**Trypanosoma cruzi Cytochrome c1, heme protein, mitochondrial, putative (Tc00.1047053511391.160)**

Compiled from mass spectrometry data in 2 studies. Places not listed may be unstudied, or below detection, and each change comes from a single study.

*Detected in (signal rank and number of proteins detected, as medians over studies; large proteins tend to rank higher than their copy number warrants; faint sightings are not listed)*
• epimastigotes — no. 240 of 7500 (1 study)
• amastigotes — no. 370 of 4700 (1 study)
• trypomastigotes — no. 370 of 3400 (1 study)
• cultured cells — no. 430 of 1900 (1 study)
• cultured cells — no. 680 of 1900 (1 study)

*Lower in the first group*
• amastigote vs epimastigote stage [Trypanosoma cruzi CL Brener parasites]: 2x (n=8)